== Protein composition of human iPSC-derived retinal pigment epithelium monolayers (rows 1–263 of 7121) ==

Human induced pluripotent stem cells were differentiated into retinal pigment epithelium (RPE) and matured for two to three months on Matrigel into pigmented, cobblestone monolayers. RPE is the cell layer that supports photoreceptors by recycling visual pigment, phagocytosing outer segments and secreting growth factors and matrix. These undissociated monolayers served as the epithelial baseline in a study of epithelial-to-mesenchymal transition in RPE.

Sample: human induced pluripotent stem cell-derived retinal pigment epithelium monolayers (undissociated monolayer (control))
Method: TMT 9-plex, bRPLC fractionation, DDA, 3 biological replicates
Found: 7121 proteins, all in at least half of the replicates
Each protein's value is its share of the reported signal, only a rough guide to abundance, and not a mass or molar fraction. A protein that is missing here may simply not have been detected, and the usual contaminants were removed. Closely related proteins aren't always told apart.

ENO1: 5800 ppm; CTSD: 5500 ppm; GAPDH: 5400 ppm; PLEC: 5300 ppm; MYH9: 5000 ppm; PKM: 4700 ppm; GSTP1: 4600 ppm; FLNA: 4500 ppm; ACTG1: 4400 ppm; VIM: 4400 ppm; HSPA5: 4000 ppm; DYNC1H1: 3600 ppm; AHNAK: 3600 ppm.
HSPD1: 3500 ppm; TUBA1B: 3300 ppm; SPTAN1: 3300 ppm; HSP90B1: 3200 ppm; CLTC: 3000 ppm; MYH10: 3000 ppm; FBN1: 2900 ppm; CALR: 2900 ppm; PGK1: 2800 ppm; SPTBN1: 2600 ppm; ASAH1: 2600 ppm; GPI: 2600 ppm; TFPI2: 2500 ppm.
TUBB2A: 2400 ppm; GPNMB: 2400 ppm; EEF1A1/EEF1A1P5: 2400 ppm; ACTN4: 2400 ppm; VCL: 2400 ppm; HSP90AB1: 2300 ppm; VDAC1: 2300 ppm; HSPA8: 2200 ppm; SYNE2: 2100 ppm; PRKDC: 2100 ppm; HADHA: 2100 ppm; HSPA9: 2100 ppm; ATP5F1A: 2100 ppm.
ACO2: 2100 ppm; TKT: 2000 ppm; HSP90AA1: 2000 ppm; UBA1: 2000 ppm; TLN1: 2000 ppm; FLNC: 1900 ppm; ATP5F1B: 1900 ppm; CANX: 1900 ppm; TIMP3: 1900 ppm; VCP: 1800 ppm; FLNB: 1800 ppm; FASN: 1800 ppm; ALDOA: 1800 ppm.
ANXA6: 1800 ppm; HSPA1A: 1800 ppm; MSN: 1800 ppm; FBN2: 1700 ppm; IQGAP1: 1700 ppm; PDIA4: 1700 ppm; NCL: 1700 ppm; EEF2: 1700 ppm; ENO2: 1600 ppm; LGALS3BP: 1600 ppm; TYRP1: 1600 ppm; YWHAE: 1600 ppm; UTRN: 1500 ppm.
MYH11: 1500 ppm; SDCBP: 1500 ppm; TPI1: 1500 ppm; LMNA: 1500 ppm; PDIA3: 1500 ppm; YWHAZ: 1400 ppm; PFKP: 1400 ppm; NPM1: 1400 ppm; ANXA5: 1400 ppm; MACF1: 1400 ppm; STIP1: 1400 ppm; HNRNPM: 1300 ppm; SERPINB6: 1300 ppm.
HSPA4: 1300 ppm; PSAP: 1300 ppm; PPIA: 1300 ppm; GSN: 1300 ppm; RRBP1: 1300 ppm; PLS3: 1300 ppm; EZR: 1300 ppm; MAP1B: 1300 ppm; AARS1: 1300 ppm; P4HB: 1300 ppm; H2BC4/H2BC12/H2BC15/…: 1300 ppm; ANXA2/ANXA2P2: 1200 ppm; KRT8: 1200 ppm.
LRPPRC: 1200 ppm; EPRS1: 1200 ppm; ACAT1: 1200 ppm; PRDX3: 1200 ppm; CLU: 1200 ppm; ACTN1: 1200 ppm; HNRNPU: 1200 ppm; WDR1: 1200 ppm; GNS: 1200 ppm; DPP7: 1200 ppm; ACTA2/ACTG2: 1200 ppm; C4B: 1200 ppm; FREM2: 1200 ppm.
ATP1A1: 1100 ppm; ALDH9A1: 1100 ppm; LDHA: 1100 ppm; KTN1: 1100 ppm; CALD1: 1100 ppm; OGDH: 1100 ppm; ALDH7A1: 1100 ppm; P4HA1: 1100 ppm; RBP1: 1100 ppm; HNRNPA2B1: 1100 ppm; PGAM1: 1100 ppm; KRT18: 1100 ppm; ATP6V1A: 1100 ppm.
ITGAV: 1100 ppm; GOT2: 1100 ppm; NUMA1: 1100 ppm; BASP1: 1100 ppm; RAB1A: 1100 ppm; XRCC6: 1100 ppm; IDH2: 1000 ppm; CCT8: 1000 ppm; IDH1: 1000 ppm; VAT1: 1000 ppm; VDAC2: 1000 ppm; RAB7A: 1000 ppm; H4C1: 1000 ppm.
PRPF8: 1000 ppm; PEBP1: 1000 ppm; CTNNA1: 990 ppm; ERLIN2: 980 ppm; IGFBP5: 980 ppm; PMEL: 980 ppm; NNT: 980 ppm; LAMA5: 970 ppm; DNAJC3: 970 ppm; NPEPPS: 960 ppm; GANAB: 960 ppm; PYGB: 950 ppm; PSMA4: 950 ppm.
CKAP4: 940 ppm; CCT5: 940 ppm; SND1: 930 ppm; SFPQ: 920 ppm; LMNB1: 920 ppm; ATIC: 920 ppm; TPR: 910 ppm; CNDP2: 910 ppm; NME2: 910 ppm; PYGL: 910 ppm; RNH1: 910 ppm; VAT1L: 910 ppm; RANBP2: 900 ppm.
HYOU1: 900 ppm; XRCC5: 890 ppm; LMNB2: 890 ppm; WARS1: 890 ppm; APOE: 880 ppm; LDHB: 880 ppm; TCP1: 870 ppm; LTA4H: 870 ppm; ATP6V1B2: 870 ppm; LAMC1: 870 ppm; SYNCRIP: 850 ppm; LAMB1: 850 ppm; DHX9: 840 ppm.
MIF: 840 ppm; CCT3: 840 ppm; COPA: 840 ppm; CAP1: 840 ppm; HEXB: 830 ppm; ACAA2: 830 ppm; ATP5PD: 830 ppm; MDH1: 820 ppm; MAN2B1: 820 ppm; DSP: 820 ppm; HNRNPL: 820 ppm; IMMT: 820 ppm; HIBADH: 820 ppm.
UGGT1: 820 ppm; PHGDH: 810 ppm; LONP1: 810 ppm; MAP4: 810 ppm; LRP1: 810 ppm; GDI2: 810 ppm; ATP2A2: 810 ppm; CCT7: 800 ppm; HNRNPK: 800 ppm; IQGAP2: 800 ppm; SNRNP200: 800 ppm; PGD: 800 ppm; NONO: 790 ppm.
CCT2: 790 ppm; CAND1: 790 ppm; KIF5B: 790 ppm; SLC25A6: 780 ppm; DPYSL2: 780 ppm; NHERF1: 780 ppm; DCT: 770 ppm; ALDH6A1: 770 ppm; ASPH: 770 ppm; ARF3/ARF1: 770 ppm; PSMD1: 770 ppm; BCAP31: 770 ppm; EIF3A: 770 ppm.
ECHS1: 760 ppm; HADH: 750 ppm; CD63: 750 ppm; CA2: 740 ppm; GDI1: 740 ppm; ARHGAP1: 740 ppm; ALDH2: 730 ppm; TUFM: 730 ppm; ITGA6: 730 ppm; DDAH1: 730 ppm; MDH2: 730 ppm; PARK7: 730 ppm; FH: 720 ppm.
TLN2: 720 ppm; SLC3A2: 720 ppm; CTSA: 720 ppm; PRDX1: 710 ppm; HUWE1: 710 ppm; DDX1: 710 ppm; PCYOX1: 700 ppm; ILVBL: 700 ppm; ACO1: 700 ppm; AP2B1: 700 ppm; HSPH1: 700 ppm; HADHB: 700 ppm; COPB2: 700 ppm.
RLBP1: 700 ppm; CFL1: 700 ppm; PAICS: 690 ppm; COPB1: 690 ppm; AHNAK2: 690 ppm; TUBB4B: 680 ppm; ILF3: 680 ppm; PFKL: 680 ppm; HNRNPH1: 680 ppm; GLUD1: 680 ppm; HK1: 680 ppm; SFRP5: 680 ppm; LARS1: 680 ppm.
XPO1: 680 ppm; SOD1: 670 ppm; SLC25A3: 670 ppm; ERP29: 670 ppm; OXCT1: 670 ppm; GCN1: 670 ppm; ALDH1A3: 670 ppm; KPNB1: 660 ppm; PSAT1: 660 ppm; ACADVL: 660 ppm; GGH: 660 ppm; NDUFS1: 660 ppm; HSDL2: 660 ppm.
MTHFD1: 650 ppm; EFEMP1: 650 ppm; RPN1: 650 ppm.

Glycolytic enzymes, cytoskeletal proteins and ER chaperones lead the list, as in most cultured cells. Cathepsin D ranks second, and GPNMB, TIMP3, TFPI2 and fibrillin-1 are also near the top, which fits the lysosome-rich, matrix-secreting character of RPE.